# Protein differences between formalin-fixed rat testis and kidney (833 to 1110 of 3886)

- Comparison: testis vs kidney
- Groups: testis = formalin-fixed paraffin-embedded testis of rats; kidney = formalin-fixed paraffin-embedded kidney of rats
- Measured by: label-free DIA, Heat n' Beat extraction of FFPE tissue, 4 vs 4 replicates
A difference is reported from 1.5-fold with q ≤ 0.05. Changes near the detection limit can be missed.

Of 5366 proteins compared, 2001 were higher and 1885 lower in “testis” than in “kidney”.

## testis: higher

| Gene | Description | Fold | Same direction in |
| --- | --- | --- | --- |
| Gtf2e1 | General transcription factor IIE subunit 1 | 5.3x | 4/4 |
| Wdr12 | Ribosome biogenesis protein WDR12 | 5.3x | 4/4 |
| Dnajb6 |  | 5.3x | 4/4 |
| Ruvbl2 | RuvB-like helicase | 5.2x | 4/4 |
| Nt5c1b | 5'-nucleotidase, cytosolic IB | 5.2x | 4/4 |
| Gemin7 | Gem-associated protein 7 | 5.2x | 4/4 |
| Cadm1 | Cell adhesion molecule 1 | 5.2x | 4/4 |
| Ccndbp1 | Cyclin-D1-binding protein 1 | 5.2x | 4/4 |
| Fbxo30 | F-box only protein 30 | 5.2x | 4/4 |
| Ero1b | Endoplasmic reticulum oxidoreductase 1 beta | 5.2x | 4/4 |
| Pabpc1 | Polyadenylate-binding protein 1 | 5.1x | 4/4 |
| Tacc1 | Transforming, acidic coiled-coil containing protein 1 | 5.1x | 4/4 |
| Smg9 | Nonsense-mediated mRNA decay factor SMG9 | 5.1x | 4/4 |
| Sh3glb1 | Endophilin-B1 | 5.1x | 4/4 |
| Smc6 | Structural maintenance of chromosomes 6 | 5.1x | 4/4 |
| Ppp1cc | Serine/threonine-protein phosphatase PP1-gamma catalytic subunit | 5x | 4/4 |
| Fam169a | Family with sequence similarity 169, member A | 5x | 4/4 |
| Nup50 | Nuclear pore complex protein Nup50 | 5x | 4/4 |
| Dync2h1 | Cytoplasmic dynein 2 heavy chain 1 | 5x | 4/4 |
| Bag1 | BAG family molecular chaperone regulator 1 | 5x | 4/4 |
| Nudt11 | Diphosphoinositol polyphosphate phosphohydrolase 3-alpha | 5x | 4/4 |
| Dazap1 | DAZ-associated protein 1 | 5x | 4/4 |
| Fam107b | Protein FAM107B | 5x | 4/4 |
| Dnajb1 | DnaJ heat shock protein family (Hsp40) member B1 | 5x | 4/4 |
| Pea15 | Astrocytic phosphoprotein PEA-15 | 4.9x | 4/4 |
| Ctps1 | CTP synthase | 4.9x | 4/4 |
| Aldh1a2 | Retinal dehydrogenase 2 | 4.9x | 4/4 |
| Ogn | Mimecan | 4.9x | 4/4 |
| Lancl2 | LanC-like protein 2 | 4.9x | 4/4 |
| Pabpc6 | Polyadenylate-binding protein | 4.9x | 4/4 |
| Bet1 | BET1 homolog | 4.8x | 4/4 |
| Srpk1 | SRSF protein kinase 1 | 4.8x | 4/4 |
| Pcmt1 | Protein-L-isoaspartate(D-aspartate) O-methyltransferase | 4.8x | 4/4 |
| Sdsl | Serine dehydratase-like | 4.8x | 4/4 |
| Cnn1 | Calponin-1 | 4.8x | 4/4 |
| Wnk1 | Serine/threonine-protein kinase WNK1 | 4.7x | 4/4 |
| Ints13 | Integrator complex subunit 13 | 4.7x | 4/4 |
| Edc4 | Enhancer of mRNA-decapping protein 4 | 4.7x | 4/4 |
| Gpd2 | Glycerol-3-phosphate dehydrogenase, mitochondrial | 4.7x | 4/4 |
| Kif2a | Kinesin-like protein KIF2A | 4.7x | 4/4 |
| Maged1 | Melanoma-associated antigen D1 | 4.7x | 4/4 |
| Srsf9 | Serine/arginine-rich splicing factor 9 | 4.7x | 4/4 |
| Sufu | Suppressor of fused homolog | 4.6x | 4/4 |
| Sugt1 | Protein SGT1 homolog | 4.6x | 4/4 |
| Ppp1r7 | Protein phosphatase 1 regulatory subunit 7 | 4.6x | 4/4 |
| Aamp | Angio-associated, migratory cell protein | 4.6x | 4/4 |
| Bin2 | Bridging integrator 2 | 4.6x | 4/4 |
| Nap1l1 | Nucleosome assembly protein 1-like 1 | 4.6x | 4/4 |
| Tubb3 | Tubulin beta-3 chain | 4.6x | 4/4 |
| Kifap3 | Kinesin-associated protein 3 | 4.6x | 4/4 |
| Inpp5k | Inositol polyphosphate-5-phosphatase K | 4.5x | 4/4 |
| Pycr2 | Pyrroline-5-carboxylate reductase 2 | 4.5x | 4/4 |
| Them4 | Acyl-coenzyme A thioesterase THEM4 | 4.5x | 4/4 |
| Sdf2l1 | Stromal cell-derived factor 2-like 1 | 4.5x | 4/4 |
| R3hcc1 | R3H domain and coiled-coil containing 1 | 4.5x | 4/4 |
| Ncoa5 | Nuclear receptor coactivator 5 | 4.5x | 4/4 |
| Secisbp2 | Selenocysteine insertion sequence-binding protein 2 | 4.5x | 4/4 |
| Smpdl3b | Acid sphingomyelinase-like phosphodiesterase | 4.5x | 4/4 |
| Dcun1d5 | DCN1-like protein 5 | 4.5x | 4/4 |
| Zc3h14 | Zinc finger CCCH domain-containing protein 14 | 4.5x | 4/4 |
| Samd4b | Sterile alpha motif domain containing 4B | 4.5x | 4/4 |
| Rfc3 | Replication factor C subunit 3 | 4.5x | 4/4 |
| Ttc27 | Tetratricopeptide repeat protein 27 | 4.4x | 4/4 |
| Efhc1 | EF-hand domain containing 1 | 4.4x | 4/4 |
| Brd3 | Bromodomain containing 3 | 4.4x | 4/4 |
| Hsp90b1 | Endoplasmin | 4.4x | 4/4 |
| Cyb5r2 | NADH-cytochrome b5 reductase 2 | 4.4x | 4/4 |
| Ntpcr | Nucleoside-triphosphatase, cancer-related | 4.4x | 4/4 |
| Arhgef6 | Rho guanine nucleotide exchange factor 6 | 4.4x | 4/4 |
| Cbl | E3 ubiquitin-protein ligase CBL | 4.4x | 4/4 |
| Jmy | Junction mediating and regulatory protein, p53 cofactor | 4.4x | 4/4 |

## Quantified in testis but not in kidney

| Gene name | Protein | Replicates detected |
| --- | --- | --- |
| Odad2 | Outer dynein arm-docking complex subunit 2 | 4/4 |
| Ggn | Gametogenetin | 4/4 |
| Ak7 | Adenylate kinase 7 | 4/4 |
| Ift81 | Intraflagellar transport protein 81 homolog | 4/4 |
| Fbxw9 | F-box/WD repeat-containing protein 9 | 4/4 |
| Tssk1b | non-specific serine/threonine protein kinase | 4/4 |
| Adam2 | Disintegrin and metalloproteinase domain-containing protein 2 | 4/4 |
| Myl4 | Myosin light chain 4 | 4/4 |
| Adad2 | Adenosine deaminase domain containing 2 | 4/4 |
| Rhoxl | Reproductive homeobox like | 4/4 |
| Atp6v1e2 | ATPase H+ transporting V1 subunit E2 | 4/4 |
| Col6a4 | Collagen, type VI, alpha 4 | 4/4 |
| Apool2 | MICOS complex subunit | 4/4 |
| Lrrc23 | Leucine-rich repeat-containing protein 23 | 4/4 |
| Spag6l | Sperm-associated antigen 6 | 4/4 |
| Capn11 | Calcium-activated neutral proteinase 11 | 4/4 |
| Bscl2 | Seipin | 4/4 |
| Prss46 | Serine protease 46 | 4/4 |
| Samd15 |  | 4/4 |
| Strada | STE20-related kinase adapter protein alpha | 4/4 |
| Fam118a | Family with sequence similarity 118, member A | 4/4 |
| Msi1 | RNA-binding protein Musashi homolog 1 | 4/4 |
| Gtsf2 | Gametocyte specific factor 2 | 4/4 |
| Crem | cAMP-responsive element modulator | 4/4 |
| Zmynd15 | Zinc finger, MYND-type containing 15 | 4/4 |
| Ak8 | Adenylate kinase 8 | 4/4 |
| LOC120100607 | Glutamic acid-rich protein-like | 4/4 |
| Tcp10b | T-complex protein 10b | 4/4 |
| Ttc12 | Tetratricopeptide repeat protein 12 | 4/4 |
| LOC134484021 | Testis-expressed protein 13D-like | 4/4 |
| Nme8 | Thioredoxin domain-containing protein 3 | 4/4 |
| Col22a1 | Collagen type XXII alpha 1 chain | 4/4 |
| Vma12 | Vacuolar ATPase assembly protein VMA12 | 4/4 |
| Tektip1 | Tektin bundle interacting protein 1 | 4/4 |
| Prnp | Major prion protein | 4/4 |
| Magea13 | MAGE family member A13 | 4/4 |
| Ccdc200 | Coiled-coil domain containing 200 | 4/4 |
| Cspp1 | Centrosome and spindle pole associated protein 1 | 4/4 |
| Septin12 | Septin-12 | 4/4 |
| Ubl4b | Ubiquitin-like 4B | 4/4 |
| Q3KR64 | Uncharacterized protein CXorf49 homolog | 4/4 |
| Catspere | Catsper channel auxiliary subunit epsilon | 4/4 |
| Nupr2 |  | 4/4 |
| Garin3 | Golgi-associated RAB2B interactor protein 3 | 4/4 |
| Lyzl6 | Lysozyme-like 6 | 4/4 |
| Rsph3 | Radial spoke head 3 | 4/4 |
| Mllt10 | MLLT10, histone lysine methyltransferase DOT1L cofactor | 4/4 |
| Ribc1 | RIB43A-like with coiled-coils protein 1 | 4/4 |
| Tpd52l3 | TPD52 like 3 | 4/4 |
| Nup50-ps1 |  | 4/4 |
| Trim7 | RING-type E3 ubiquitin transferase | 4/4 |
| Q66H33 | Uncharacterized protein C3orf38 homolog | 4/4 |
| Dnah6 | Dynein, axonemal, heavy chain 6 | 4/4 |
| Spmip8 | Sperm microtubule inner protein 8 | 4/4 |
| Dmrt1 | Doublesex and mab-3 related transcription factor 1 | 4/4 |
| Syce2 |  | 4/4 |
| Iqank1 | IQ motif and ankyrin repeat containing 1 | 4/4 |
| Acsl6 | Long-chain-fatty-acid--CoA ligase | 4/4 |
| Ggnbp1 | Gametogenetin-binding protein 1 | 4/4 |
| Zc2hc1b | Zinc finger, C2HC-type containing 1B | 4/4 |
| Srpk2 | non-specific serine/threonine protein kinase | 4/4 |
| Spata33 |  | 4/4 |
| Trim27 | RING-type E3 ubiquitin transferase | 4/4 |
| Hsf5 | Heat shock factor protein 5 | 4/4 |
| Tusc3 | Tumor suppressor candidate 3 | 4/4 |
| Ms4a14 |  | 4/4 |
| Tpx2 | TPX2, microtubule nucleation factor | 4/4 |
| Odad4 | Outer dynein arm-docking complex subunit 4 | 4/4 |
| Tpbgl |  | 4/4 |
| Pasd1 | PAS domain containing repressor 1 | 4/4 |
| LOC100909977 | Leukocyte surface antigen CD47 | 4/4 |
| Fsd1l | Fibronectin type III and SPRY domain containing 1-like | 4/4 |

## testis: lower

| Gene name | Protein | Fold | Same direction in |
| --- | --- | --- | --- |
| Ethe1 |  | 8.2x | 4/4 |
| Mdh1 | Malate dehydrogenase, cytoplasmic | 8.2x | 4/4 |
| Gstk1 | Glutathione S-transferase kappa 1 | 8.1x | 4/4 |
| Hsd17b10 | 3-hydroxyacyl-CoA dehydrogenase type-2 | 8.1x | 4/4 |
| Acadvl | Very long-chain specific acyl-CoA dehydrogenase, mitochondrial | 8.1x | 4/4 |
| Pxdn | Peroxidasin | 8.1x | 4/4 |
| Atp6v1e1 | V-type proton ATPase subunit E 1 | 8x | 4/4 |
| Acss1 | Acetyl-coenzyme A synthetase | 8x | 4/4 |
| D2hgdh | D-2-hydroxyglutarate dehydrogenase, mitochondrial | 7.9x | 4/4 |
| Sptbn2 | Spectrin beta chain, non-erythrocytic 2 | 7.9x | 4/4 |
| Echdc3 | Enoyl-CoA hydratase domain-containing protein 3, mitochondrial | 7.9x | 4/4 |
| Fbp1 | Fructose-1,6-bisphosphatase 1 | 7.8x | 4/4 |
| Acsm3 | Acyl-coenzyme A synthetase ACSM3, mitochondrial | 7.8x | 3/3 |
| Icam2 | Intercellular adhesion molecule 2 | 7.8x | 4/4 |
| Mccc2 | Methylcrotonoyl-CoA carboxylase beta chain, mitochondrial | 7.8x | 4/4 |
| Atp11a | Phospholipid-transporting ATPase | 7.8x | 4/4 |
| Dhtkd1 | 2-oxoadipate dehydrogenase complex component E1 | 7.7x | 4/4 |
| Ppa2 |  | 7.7x | 4/4 |
| Psph | Phosphoserine phosphatase | 7.6x | 4/4 |
| Ces1f |  | 7.6x | 4/4 |
| Pdzd11 |  | 7.6x | 2/2 |
| Endog |  | 7.6x | 4/4 |
| Glb1 | Beta-galactosidase | 7.5x | 4/4 |
| Apmap | Adipocyte plasma membrane-associated protein | 7.5x | 4/4 |
| Gimap4 | GIMAP4 | 7.5x | 3/3 |
| Xylb | Xylulose kinase | 7.5x | 4/4 |
| S100a1 | Protein S100-A1 | 7.5x | 2/2 |
| Mgam | Maltase-glucoamylase 2 | 7.4x | 2/2 |
| Epb41l3 | Erythrocyte membrane protein band 4.1-like 3 | 7.4x | 4/4 |
| Mmut | Methylmalonyl-CoA mutase, mitochondrial | 7.4x | 4/4 |
| Oxnad1 | Oxidoreductase NAD-binding domain-containing protein 1 | 7.3x | 4/4 |
| Abcb8 | Mitochondrial potassium channel ATP-binding subunit | 7.3x | 4/4 |
| Gipc2 | PDZ domain-containing protein GIPC2 | 7.3x | 4/4 |
| Cnn3 | Calponin-3 | 7.3x | 4/4 |
| Acsm5 | Acyl-coenzyme A synthetase ACSM5, mitochondrial | 7.2x | 2/2 |
| Dlst | Dihydrolipoyllysine-residue succinyltransferase component of 2-oxoglutarate dehydrogenase complex, mitochondrial | 7.2x | 4/4 |
| Ndufv3 | NADH:ubiquinone oxidoreductase subunit V3 | 7.2x | 4/4 |
| Ass1 | Argininosuccinate synthase | 7.2x | 4/4 |
| Galk2 | N-acetylgalactosamine kinase | 7.2x | 4/4 |
| Ptms | Parathymosin | 7.2x | 4/4 |
| Ndufs3 | NADH dehydrogenase [ubiquinone] iron-sulfur protein 3, mitochondrial | 7.2x | 4/4 |
| Plxdc2 | Plexin domain containing 2 | 7.1x | 2/2 |
| Slc25a11 | Mitochondrial 2-oxoglutarate/malate carrier protein | 7.1x | 4/4 |
| Cdh11 | Cadherin 11 | 7.1x | 2/2 |
| Vamp8 | Vesicle-associated membrane protein 8 | 7.1x | 4/4 |
| Fahd2a | Oxaloacetate tautomerase FAHD2A, mitochondrial | 7x | 4/4 |
| Slc25a5 | ADP/ATP translocase 2 | 7x | 4/4 |
| Abcb10 | ATP-binding cassette sub-family B member 10, mitochondrial | 6.9x | 2/2 |
| Wdfy1 | WD repeat and FYVE domain-containing protein 1 | 6.8x | 4/4 |
| Myo1f | Myosin IF | 6.8x | 2/2 |
| Ndufa13 | NADH dehydrogenase [ubiquinone] 1 alpha subcomplex subunit 13 | 6.8x | 4/4 |
| Itga1 | Integrin alpha-1 | 6.8x | 4/4 |
| Coro1a | Coronin-1A | 6.7x | 4/4 |
| S100a11 | Protein S100-A11 | 6.7x | 4/4 |
| Sardh | Sarcosine dehydrogenase, mitochondrial | 6.7x | 4/4 |
| Gm2a | Ganglioside GM2 activator | 6.7x | 4/4 |
| Thy1 | Thy-1 membrane glycoprotein | 6.7x | 4/4 |
| Castor1 | Cytosolic arginine sensor for mTORC1 subunit 1 | 6.7x | 2/2 |
| Ogdh | 2-oxoglutarate dehydrogenase complex component E1 | 6.6x | 4/4 |
| Slc4a1 | Band 3 anion transport protein | 6.6x | 4/4 |
| Anxa1 | Annexin A1 | 6.6x | 4/4 |
| Aifm1 | Apoptosis-inducing factor 1, mitochondrial | 6.6x | 4/4 |
| Atp6v1a | V-type proton ATPase catalytic subunit A | 6.6x | 4/4 |
| Gls2 | Glutaminase liver isoform, mitochondrial | 6.6x | 3/3 |
| Lama5 | Laminin subunit alpha-5 | 6.5x | 4/4 |
| Atp6v1b2 | V-type proton ATPase subunit B, brain isoform | 6.5x | 4/4 |
| Pecr | Peroxisomal trans-2-enoyl-CoA reductase | 6.4x | 4/4 |
| Anxa4 | Annexin | 6.4x | 4/4 |
| Ndufb4 | NADH dehydrogenase [ubiquinone] 1 beta subcomplex subunit 4 | 6.4x | 4/4 |
| Rbm47 | RNA-binding protein 47 | 6.4x | 4/4 |
| Dclk1 | Doublecortin-like kinase 1 | 6.4x | 2/2 |
| Myo18a | Myosin XVIIIa | 6.4x | 4/4 |

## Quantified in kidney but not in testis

| Gene name | Protein | Replicates detected |
| --- | --- | --- |
| Selenop | Selenoprotein P | 4/4 |
| Slc5a9 |  | 4/4 |
| Hnf1b | Hepatocyte nuclear factor 1-beta | 4/4 |
| Fam210a | Protein FAM210A | 4/4 |
| Dock8 | Dedicator of cytokinesis 8 | 4/4 |
| Ptprk | protein-tyrosine-phosphatase | 4/4 |
| Ust5r | Integral membrane transport protein UST5r | 4/4 |
| Sarg | Specifically androgen-regulated gene protein | 4/4 |
| Pde5a | Phosphodiesterase | 4/4 |
| Golm1 | Golgi membrane protein 1 | 4/4 |
| Hbe1l-ps1 |  | 4/4 |
| Ano6 |  | 4/4 |
| Ldlrap1 | Low density lipoprotein receptor adapter protein 1 | 4/4 |
| Ablim3 | Actin binding LIM protein family, member 3 | 4/4 |
| Ptprj |  | 4/4 |
| Triap1 | TP53 regulated inhibitor of apoptosis 1 | 4/4 |
| Arhgef16 | LOC687105 protein | 4/4 |
| Rgcc | Regulator of cell cycle RGCC | 4/4 |
| Baiap2l2 | BAR/IMD domain-containing adapter protein 2-like 2 | 4/4 |
| Rbms2 | RNA binding motif, single stranded interacting protein 2 | 4/4 |
| Mx1 | Interferon-induced GTP-binding protein Mx1 | 4/4 |
| Plekhg3 | Pleckstrin homology and RhoGEF domain containing G3 | 4/4 |
| Reg3g | Regenerating islet-derived protein 3-gamma | 4/4 |
| Atp1a3 | Sodium/potassium-transporting ATPase subunit alpha-3 | 4/4 |
| Clrn3 | Clarin-3 | 4/4 |
| Slc9a3 | Sodium/hydrogen exchanger 3 | 4/4 |
| Rab27b | Ras-related protein Rab-27B | 4/4 |
| Slc25a35 |  | 4/4 |
| Prkcz | Protein kinase C zeta type | 4/4 |
| Sult2b1 | Sulfotransferase 2B1 | 4/4 |
| Sh3bp4 | SH3 domain-binding protein 4 | 4/4 |
| Abca8a | ATP-binding cassette, subfamily A (ABC1), member 8a | 4/4 |
| Ccdc141 | Coiled-coil domain-containing protein 141 | 4/4 |
| Cyp2s1 | Cytochrome P450 | 4/4 |
| Mup4-ps5 | Lipocalin/cytosolic fatty-acid binding domain-containing protein | 4/4 |
| Mpv17 | Mitochondrial inner membrane protein Mpv17 | 4/4 |
| Il33 | Interleukin-33 | 4/4 |
| Afap1l2 | Actin filament-associated protein 1-like 2 | 4/4 |
| Tppp | Tubulin polymerization-promoting protein | 4/4 |
| Sh3bp1 | SH3 domain-binding protein 1 | 4/4 |
| Adgrf5 | Adhesion G protein-coupled receptor F5 | 4/4 |
| Slc7a7 | Y+L amino acid transporter 1 | 4/4 |
| Dennd3 | DENN domain containing 3 | 4/4 |
| Dnajc5 | DnaJ homolog subfamily C member 5 | 4/4 |
| Sptlc2 | Serine palmitoyltransferase 2 | 4/4 |
| Rnf213 | Ring finger protein 213 | 4/4 |
| Tmem65 | Transmembrane protein 65 | 4/4 |
| Ces2h | Carboxylic ester hydrolase | 4/4 |
| Deptor | DEP domain containing MTOR-interacting protein | 4/4 |
| Cd82 | CD82 antigen | 4/4 |
| Arhgap26 | Rho GTPase-activating protein 26 | 4/4 |
| Reg3b | Regenerating islet-derived protein 3-beta | 4/4 |
| Celsr2 | Cadherin EGF LAG seven-pass G-type receptor 2 | 4/4 |
| Snx24 | Sorting nexin-24 | 4/4 |
| Glb1l2 | Beta-galactosidase | 4/4 |
| Rbfox2 | RNA binding protein fox-1 homolog 2 | 4/4 |
| Fads3 | Fatty acid desaturase 3 | 4/4 |
| Heph | Hephaestin | 4/4 |
| Mt-nd4 | NADH-ubiquinone oxidoreductase chain 4 | 4/4 |
| Npr3 | Atrial natriuretic peptide receptor 3 | 4/4 |
| Dtnb | Dystrobrevin beta | 4/4 |
| Sdhaf2 | Succinate dehydrogenase assembly factor 2, mitochondrial | 4/4 |
| Adcy6 | Adenylate cyclase type 6 | 4/4 |